**Ketol-acid reductoisomerase (NADP(+)) (ilvC) in Mycolicibacterium smegmatis**

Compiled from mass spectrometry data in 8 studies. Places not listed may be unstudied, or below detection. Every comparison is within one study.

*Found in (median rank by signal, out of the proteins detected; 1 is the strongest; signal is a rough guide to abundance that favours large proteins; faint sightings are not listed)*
- cultured cells: no. 130 of 2800 (7 studies, 72 to 370)

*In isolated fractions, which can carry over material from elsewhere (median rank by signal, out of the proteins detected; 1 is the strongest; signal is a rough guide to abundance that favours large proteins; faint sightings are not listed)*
- cultured cells, soluble fraction: no. 17 of 1600 (1 study)
- cultured cells, ribosomes: no. 240 of 3100 (1 study)